4-alpha-glucanotransferase (GLYMA_03G121100) in Glycine max

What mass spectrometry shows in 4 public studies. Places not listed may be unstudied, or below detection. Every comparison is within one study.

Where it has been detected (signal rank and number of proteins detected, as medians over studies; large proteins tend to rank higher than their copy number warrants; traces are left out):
* root; #1700 of 5500 (1 study)
* tofu; #880 of 1300 (1 study)
* seed; #1500 of 3500 (1 study)
* alternative protein food; #1600 of 4300 (1 study)